## CHLRE_02g079700v5 (aspartate carbamoyltransferase), Chlamydomonas reinhardtii

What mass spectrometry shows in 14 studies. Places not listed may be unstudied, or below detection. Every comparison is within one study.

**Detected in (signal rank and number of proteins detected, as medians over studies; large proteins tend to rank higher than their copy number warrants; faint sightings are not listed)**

cultured cells [#860 of 2600 (13 studies, middle half 690 to 1100)]

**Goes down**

Chlamydomonas reinhardtii CC-4349 cells grown photoautotrophically | very low CO2 (24 h) vs high CO2, in wild type | 1.6x (n=6)

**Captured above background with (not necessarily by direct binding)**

anti-HA pull-downs of plastid ribosomes (uL5c-HA) from Chlamydomonas reinhardtii CC-1690 cells vs anti-HA pull-downs from Chlamydomonas reinhardtii CC-1690 cells without HA-tagged protein | uL5c-HA pull-down vs untagged control, both at 25 °C | quantified only in L5-HA 25C (n=3)
anti-HA pull-downs of plastid ribosomes (uL5c-HA) from Chlamydomonas reinhardtii CC-1690 cells vs anti-HA pull-downs from Chlamydomonas reinhardtii CC-1690 cells without HA-tagged protein | uL5c-HA pull-down vs untagged control, both after 180 min at 40 °C | quantified only in L5-HA 180 min heat (n=3)